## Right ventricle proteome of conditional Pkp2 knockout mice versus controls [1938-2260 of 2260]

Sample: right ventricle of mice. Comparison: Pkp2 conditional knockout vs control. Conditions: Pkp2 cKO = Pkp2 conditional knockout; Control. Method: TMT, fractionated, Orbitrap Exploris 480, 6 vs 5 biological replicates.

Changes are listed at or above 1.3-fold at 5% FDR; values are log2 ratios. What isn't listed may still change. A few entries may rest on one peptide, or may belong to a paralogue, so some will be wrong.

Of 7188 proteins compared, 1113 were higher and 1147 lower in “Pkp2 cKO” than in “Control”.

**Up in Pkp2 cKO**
Capns1: +0.4, 6/6 agree, q=0.002; Rbbp6: +0.4, 6/6 agree, q=0.004; Serpinc1: +0.4, 6/6 agree, q=0.002; Zeb2: +0.4, 6/6 agree, q=0.004; Cnn3: +0.4, 6/6 agree, q=0.002; Rbm3: +0.4, 6/6 agree, q=0.002; Zbp1: +0.4, 6/6 agree, q=0.005; Hnrnph1: +0.4, 6/6 agree, q=0.001; Cnot9: +0.4, 6/6 agree, q=0.01; Riox2: +0.4, 5/6 agree, q=0.02; Apod: +0.4, 6/6 agree, q=0.03; Tcof1: +0.4, 6/6 agree, q=0.002; Rps6: +0.4, 6/6 agree, q=0.002; Eif2s3x: +0.4, 6/6 agree, q=0.02; Vps35l: +0.4, 6/6 agree, q=0.0009; Rpl37: +0.4, 6/6 agree, q=0.005; Pcnp: +0.4, 6/6 agree, q=0.009; Pld4: +0.4, 6/6 agree, q=0.0007; Hprt1: +0.4, 5/6 agree, q=0.03; Tdg: +0.4, 5/6 agree, q=0.02; Clta: +0.4, 6/6 agree, q=0.02; Themis2: +0.4, 6/6 agree, q=0.003; Ehmt1: +0.4, 6/6 agree, q=0.02; Nxf1: +0.4, 6/6 agree, q=0.002; Cfap20: +0.4, 6/6 agree, q=0.003; Rps2: +0.4, 6/6 agree, q=0.009; Slc30a1: +0.4, 6/6 agree, q=0.04; Adissp: +0.4, 6/6 agree, q=0.02.
Hnrnpul1: +0.4, 6/6 agree, q=0.008; Serpinb2: +0.4, 6/6 agree, q=0.02; Evi2b: +0.4, 6/6 agree, q=0.002; Cstb: +0.4, 6/6 agree, q=0.008; Rap1b: +0.4, 6/6 agree, q=0.01; Lamp2: +0.4, 6/6 agree, q=0.0008; Gdi2: +0.4, 5/6 agree, q=0.01; Pabpn1: +0.4, 6/6 agree, q=0.0005; Trappc12: +0.4, 6/6 agree, q=0.03; Chd4: +0.4, 6/6 agree, q=0.01; Pik3c2a: +0.4, 6/6 agree, q=0.001; Abca6: +0.4, 6/6 agree, q=0.03; Rps12: +0.4, 5/6 agree, q=0.01; Casp1: +0.4, 6/6 agree, q=0.01; Atp11c: +0.4, 6/6 agree, q=0.03; Nop9: +0.4, 6/6 agree, q=0.005; Ppp1r12a: +0.4, 6/6 agree, q=0.0004; Ptpn9: +0.4, 6/6 agree, q=0.01; Luc7l: +0.4, 6/6 agree, q=0.01; Gas7: +0.4, 6/6 agree, q=0.002; Sfrp1: +0.4, 6/6 agree, q=0.02; Cyfip1: +0.4, 6/6 agree, q=0.003; Reep3: +0.4, 6/6 agree, q=0.03; Glb1: +0.4, 6/6 agree, q=0.0004; Hexa: +0.4, 6/6 agree, q=0.003; Lrch4: +0.4, 6/6 agree, q=0.006; Heatr6: +0.4, 6/6 agree, q=0.005; Gnptab: +0.4, 6/6 agree, q=0.002.
Nbeal2: +0.4, 6/6 agree, q=0.02; Dpy19l4: +0.4, 6/6 agree, q=0.005; Smap1: +0.4, 6/6 agree, q=0.009; Tgfbi: +0.4, 6/6 agree, q=0.006; Arhgap17: +0.4, 6/6 agree, q=0.001; Rpl7a: +0.4, 5/6 agree, q=0.04; Mfap1b: +0.4, 6/6 agree, q=0.001; Tlr7: +0.4, 6/6 agree, q=0.03; H2bc4: +0.4, 6/6 agree, q=0.01; Serbp1: +0.4, 5/6 agree, q=0.04; Ipo9: +0.4, 6/6 agree, q=0.001; Sulf1: +0.4, 6/6 agree, q=0.04; Heatr5a: +0.4, 6/6 agree, q=0.006; Q3TQI7 (Splicing factor C9orf78 homolog): +0.4, 6/6 agree, q=0.002; Luc7l2: +0.4, 6/6 agree, q=0.007; Chmp1b1: +0.4, 6/6 agree, q=0.006; Atp6v0d1: +0.4, 6/6 agree, q=0.01; L1cam: +0.4, 6/6 agree, q=0.02; Faf2: +0.4, 6/6 agree, q=0.003; Hspa5: +0.4, 6/6 agree, q=0.002; Lmna: +0.4, 6/6 agree, q=0.001; Dlg2: +0.4, 6/6 agree, q=0.01; Llph: +0.4, 6/6 agree, q=0.02; Eln: +0.4, 6/6 agree, q=0.008; Abca9: +0.4, 6/6 agree, q=0.005; Wdr70: +0.4, 6/6 agree, q=0.03; Syap1: +0.4, 6/6 agree, q=0.03; Fkbp9: +0.4, 6/6 agree, q=0.004.
Cstf2: +0.4, 6/6 agree, q=0.004; Mon2: +0.4, 5/6 agree, q=0.01; Rplp0: +0.4, 6/6 agree, q=0.006; Apoa4: +0.4, 6/6 agree, q=0.009; Apcs: +0.4, 6/6 agree, q=0.04; Med11: +0.4, 6/6 agree, q=0.03; Ctla2a: +0.4, 6/6 agree, q=0.05; Os9: +0.4, 6/6 agree, q=0.005; Rpl32: +0.4, 6/6 agree, q=0.01; Hyou1: +0.4, 6/6 agree, q=0.009; Eml4: +0.4, 6/6 agree, q=0.003; Rnf13: +0.4, 6/6 agree, q=0.02; Map2k1: +0.4, 5/6 agree, q=0.01; Rpl18: +0.4, 6/6 agree, q=0.004; Ilf3: +0.4, 6/6 agree, q=0.001; Dnajc10: +0.4, 6/6 agree, q=0.02; Tmed5: +0.4, 5/6 agree, q=0.01; Prpf4: +0.4, 6/6 agree, q=0.002; Rps3: +0.4, 5/6 agree, q=0.02; Bin1: +0.4, 6/6 agree, q=0.003; Tomm34: +0.4, 6/6 agree, q=0.001; Rnase4: +0.4, 6/6 agree, q=0.02; Igf1: +0.4, 6/6 agree, q=0.04; U2af2: +0.4, 6/6 agree, q=0.007; Csf1r: +0.4, 6/6 agree, q=0.02; Tbc1d1: +0.4, 6/6 agree, q=0.006; Bud31: +0.4, 5/6 agree, q=0.03; Anapc5: +0.4, 6/6 agree, q=0.01.
Cul7: +0.4, 6/6 agree, q=0.005; Psmb8: +0.4, 6/6 agree, q=0.004; Sfxn3: +0.4, 6/6 agree, q=0.002; Mtmr6: +0.4, 6/6 agree, q=0.0007; Rps17: +0.4, 6/6 agree, q=0.008; Rasa3: +0.4, 6/6 agree, q=0.001; Rpl18a: +0.4, 5/6 agree, q=0.01; Enah: +0.4, 6/6 agree, q=0.008; Snap29: +0.4, 6/6 agree, q=0.001; Stard4: +0.4, 6/6 agree, q=0.03; Dap: +0.4, 6/6 agree, q=0.005; Srp54: +0.4, 6/6 agree, q=0.005; Spcs2: +0.4, 6/6 agree, q=0.004; Sqstm1: +0.4, 6/6 agree, q=0.007; Rbm4b: +0.4, 6/6 agree, q=0.005; Selenop: +0.4, 5/6 agree, q=0.05; Sumf2: +0.4, 6/6 agree, q=0.01; Arhgap1: +0.4, 6/6 agree, q=0.002; Cct6b: +0.4, 6/6 agree, q=0.04; Ascc3: +0.4, 6/6 agree, q=0.02; Wls: +0.4, 6/6 agree, q=0.005; Slc9a9: +0.4, 6/6 agree, q=0.03; Psmb3: +0.4, 6/6 agree, q=0.008; Tsn: +0.4, 6/6 agree, q=0.02; Stx2: +0.4, 6/6 agree, q=0.05; Dock5: +0.4, 6/6 agree, q=0.01; Tia1: +0.4, 6/6 agree, q=0.05; H3c2: +0.4, 6/6 agree, q=0.03.
Api5: +0.4, 6/6 agree, q=0.01; Azgp1: +0.4, 6/6 agree, q=0.002; Prpf38b: +0.4, 6/6 agree, q=0.007; Pgm2: +0.4, 6/6 agree, q=0.0005; Skap2: +0.4, 6/6 agree, q=0.002.

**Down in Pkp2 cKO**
Tbc1d24: -0.4, 6/6 agree, q=0.007; Dnaja4: -0.4, 6/6 agree, q=0.003; Opa1: -0.4, 6/6 agree, q=0.002; Hint1: -0.4, 6/6 agree, q=0.002; Cdc23: -0.4, 6/6 agree, q=0.02; Gnas: -0.4, 6/6 agree, q=0.002; Traf3: -0.4, 6/6 agree, q=0.03; Rdh13: -0.4, 6/6 agree, q=0.001; Miga2: -0.4, 6/6 agree, q=0.001; Coa7: -0.4, 6/6 agree, q=0.01; Mpi: -0.4, 6/6 agree, q=0.008; Csrp3: -0.4, 6/6 agree, q=0.003; Dcaf11: -0.4, 6/6 agree, q=0.001; Smyd1: -0.4, 6/6 agree, q=0.005; Immp2l: -0.4, 6/6 agree, q=0.03; Aldh1l1: -0.4, 6/6 agree, q=0.009; Ccdc51: -0.4, 6/6 agree, q=0.001; Stat5a: -0.4, 6/6 agree, q=0.01; Rab3c: -0.4, 6/6 agree, q=0.04; Dennd1b: -0.4, 6/6 agree, q=0.02; Lrrc1: -0.4, 6/6 agree, q=0.0006.
Grsf1: -0.4, 6/6 agree, q=0.0005; Tle5: -0.4, 5/6 agree, q=0.02; Cradd: -0.4, 5/6 agree, q=0.04; Ints10: -0.4, 6/6 agree, q=0.05; Vezt: -0.4, 6/6 agree, q=0.02; Clcn3: -0.4, 6/6 agree, q=0.008; Acad11: -0.4, 6/6 agree, q=0.008; Zranb3: -0.4, 5/6 agree, q=0.03; Ndufaf2: -0.4, 6/6 agree, q=0.004; Farsa: -0.4, 6/6 agree, q=0.005; Apbb2: -0.4, 6/6 agree, q=0.007; Pals2: -0.4, 6/6 agree, q=0.0003; Trabd: -0.4, 6/6 agree, q=0.02; Alpl: -0.4, 5/6 agree, q=0.04; Tmem135: -0.4, 6/6 agree, q=0.001; Shpk: -0.4, 5/6 agree, q=0.02; Timm29: -0.4, 6/6 agree, q=0.0005; Dnajc24: -0.4, 6/6 agree, q=0.002; Serhl: -0.4, 6/6 agree, q=0.007; Map3k20: -0.4, 6/6 agree, q=0.002; Cnp: -0.4, 6/6 agree, q=0.005.
Afg3l2: -0.4, 6/6 agree, q=0.002; Tmem177: -0.4, 6/6 agree, q=0.006; Cdnf: -0.4, 6/6 agree, q=0.003; Ntn1: -0.4, 6/6 agree, q=0.01; Cops4: -0.4, 6/6 agree, q=0.008; Actr8: -0.4, 6/6 agree, q=0.005; Twnk: -0.4, 6/6 agree, q=0.03; Myct1: -0.4, 6/6 agree, q=0.03; Fhod3: -0.4, 6/6 agree, q=0.001; Oat: -0.4, 6/6 agree, q=0.002; Tmem223: -0.4, 6/6 agree, q=0.03; Dcaf7: -0.4, 5/6 agree, q=0.04; Grhpr: -0.4, 6/6 agree, q=0.02; Pmpca: -0.4, 6/6 agree, q=0.0007; Ptpn14: -0.4, 6/6 agree, q=0.03; Lap3: -0.4, 6/6 agree, q=0.002; Crocc: -0.4, 6/6 agree, q=0.01; Mrps25: -0.4, 6/6 agree, q=0.0003; Fam185a: -0.4, 6/6 agree, q=0.0006; Phyh: -0.4, 6/6 agree, q=0.003; Htra2: -0.4, 5/6 agree, q=0.02.
Fem1aa: -0.4, 6/6 agree, q=0.02; Tuba8: -0.4, 6/6 agree, q=0.003; Rgl3: -0.4, 6/6 agree, q=0.04; Ppa2: -0.4, 6/6 agree, q=0.003; Mtres1: -0.4, 6/6 agree, q=0.02; Efnb1: -0.4, 6/6 agree, q=0.001; Fkbp1a: -0.4, 6/6 agree, q=0.04; Cbr4: -0.4, 6/6 agree, q=0.001; Fxr1: -0.4, 6/6 agree, q=0.0004; Pex6: -0.4, 6/6 agree, q=0.007; Gpd2: -0.4, 6/6 agree, q=0.002; Npepl1: -0.4, 6/6 agree, q=0.0007; Emc2: -0.4, 6/6 agree, q=0.007; Gys1: -0.4, 6/6 agree, q=0.003; Vps37c: -0.4, 6/6 agree, q=0.001; Rabgap1l: -0.4, 6/6 agree, q=0.002; Th: -0.4, 6/6 agree, q=0.003; Dcakd: -0.4, 6/6 agree, q=0.002; Epm2aip1: -0.4, 6/6 agree, q=0.02; Aplp2: -0.4, 6/6 agree, q=0.004; Mrpl19: -0.4, 6/6 agree, q=0.009.
Ehd2: -0.4, 6/6 agree, q=0.003; Tuba4a: -0.4, 6/6 agree, q=0.01; Shkbp1: -0.4, 5/6 agree, q=0.01; Iars2: -0.4, 6/6 agree, q=0.006; Mrpl54: -0.4, 6/6 agree, q=0.002; Gstm2: -0.4, 6/6 agree, q=0.03; Msra: -0.4, 6/6 agree, q=0.004; Rbm20: -0.4, 6/6 agree, q=0.0005; Fech: -0.4, 6/6 agree, q=0.007; Ccdc9b: -0.4, 5/6 agree, q=0.04; Mapk12: -0.4, 6/6 agree, q=0.0009; Tmem65: -0.4, 6/6 agree, q=0.0009; Srp9: -0.4, 6/6 agree, q=0.007; Bltp2: -0.4, 6/6 agree, q=0.004; Ppm1j: -0.4, 6/6 agree, q=0.02; Pcsk1n: -0.4, 6/6 agree, q=0.002; Apool: -0.4, 6/6 agree, q=0.004; Smg9: -0.4, 6/6 agree, q=0.02; Mcu: -0.4, 6/6 agree, q=0.002; Rab24: -0.4, 6/6 agree, q=0.005; Mrps18a: -0.4, 6/6 agree, q=0.003.
Wdr13: -0.4, 6/6 agree, q=0.01; Mrpl4: -0.4, 6/6 agree, q=0.0004; Lactb2: -0.4, 6/6 agree, q=0.0007; Hars2: -0.4, 6/6 agree, q=0.002; Alpk3: -0.4, 6/6 agree, q=0.0005; Dennd5a: -0.4, 5/6 agree, q=0.04; Morf4l1: -0.4, 6/6 agree, q=0.007; Pdk4: -0.4, 6/6 agree, q=0.02; Fmo1: -0.4, 6/6 agree, q=0.01; Srpk3: -0.4, 5/6 agree, q=0.04; Hspb6: -0.4, 6/6 agree, q=0.001; Lamb2: -0.4, 6/6 agree, q=0.01; Corin: -0.4, 6/6 agree, q=0.02; Chkb: -0.4, 6/6 agree, q=0.004; Gstm5: -0.4, 6/6 agree, q=0.01; Stk11: -0.4, 6/6 agree, q=0.03; Mrpl38: -0.4, 6/6 agree, q=0.001; Phyhd1: -0.4, 6/6 agree, q=0.01; Mrps11: -0.4, 6/6 agree, q=0.001; Phkb: -0.4, 6/6 agree, q=0.0008; Mapt: -0.4, 6/6 agree, q=0.0008.
Bnip3: -0.4, 6/6 agree, q=0.005; Gstp1: -0.4, 6/6 agree, q=0.02; Ptcd1: -0.4, 5/6 agree, q=0.04; Plpbp: -0.4, 6/6 agree, q=0.005; Ubxn6: -0.4, 6/6 agree, q=0.02; Timm10b: -0.4, 6/6 agree, q=0.003; Eml2: -0.4, 6/6 agree, q=0.0008; Trmu: -0.4, 6/6 agree, q=0.003; Fuca2: -0.4, 6/6 agree, q=0.003; Lactb: -0.4, 6/6 agree, q=0.001; Nit2: -0.4, 6/6 agree, q=0.004; Aars2: -0.4, 6/6 agree, q=0.001; Mkrn2: -0.4, 6/6 agree, q=0.02; Hacd1: -0.4, 6/6 agree, q=0.01; Fam169a: -0.4, 6/6 agree, q=0.01; Tmed1: -0.4, 6/6 agree, q=0.04; Them4: -0.4, 6/6 agree, q=0.03; Lemd2: -0.4, 6/6 agree, q=0.01; Evpl: -0.4, 6/6 agree, q=0.02; Nsun4: -0.4, 6/6 agree, q=0.02; Sdhc: -0.4, 6/6 agree, q=0.01.
Pex11b: -0.4, 6/6 agree, q=0.03; Prkar2a: -0.4, 6/6 agree, q=0.004; Cdh2: -0.4, 6/6 agree, q=0.005; Ift88: -0.4, 6/6 agree, q=0.02; Fis1: -0.4, 6/6 agree, q=0.002; Timm23: -0.4, 6/6 agree, q=0.0006; Gng5: -0.4, 6/6 agree, q=0.001; Fahd2a: -0.4, 6/6 agree, q=0.005; Slc25a15: -0.4, 6/6 agree, q=0.005; Ighv3-6: -0.4, 6/6 agree, q=0.01; Emc4: -0.4, 6/6 agree, q=0.008; Nars2: -0.4, 6/6 agree, q=0.004; Irf2bp1: -0.4, 6/6 agree, q=0.006; Msto1: -0.4, 6/6 agree, q=0.01; Mcat: -0.4, 6/6 agree, q=0.002; Cnst: -0.4, 6/6 agree, q=0.003; Prkaa2: -0.4, 6/6 agree, q=0.01; Ndufaf7: -0.4, 6/6 agree, q=0.01; Me1: -0.4, 6/6 agree, q=0.001; Echdc1: -0.4, 5/6 agree, q=0.007; Lama2: -0.4, 6/6 agree, q=0.002.
Strn3: -0.4, 6/6 agree, q=0.009; Agtpbp1: -0.4, 6/6 agree, q=0.006; Tkfc: -0.4, 6/6 agree, q=0.002; Pex16: -0.4, 6/6 agree, q=0.05; Mrpl42: -0.4, 6/6 agree, q=0.01; Nudt18: -0.4, 5/6 agree, q=0.05; Aldh1l2: -0.4, 6/6 agree, q=0.003; Fhl2: -0.4, 6/6 agree, q=0.03; Romo1: -0.4, 5/6 agree, q=0.04; Cd36: -0.4, 6/6 agree, q=0.02.